CIAPIN1 Anamorsin, Cricetulus griseus

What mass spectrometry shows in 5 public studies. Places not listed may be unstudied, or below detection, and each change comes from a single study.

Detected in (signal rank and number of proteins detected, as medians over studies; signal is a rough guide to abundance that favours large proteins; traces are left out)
- CHO cells — no. 540 of 1100 (1 study)
- CHO-K1 cells — no. 1100 of 4400 (3 studies, 600 to 1500)
- V79 cells — no. 1400 of 2200 (1 study)
- CHO-K1GS cells — no. 3000 of 4700 (1 study)

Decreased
- concentrated feed (hyperosmolality) vs control medium addition, day 6 — CHO DP-12 cells in fed-batch suspension culture, day 6 — 2.1× (n=4)
- concentrated feed (hyperosmolality) vs control medium addition, day 8 — CHO DP-12 cells in fed-batch suspension culture, day 8 — 1.7× (n=4)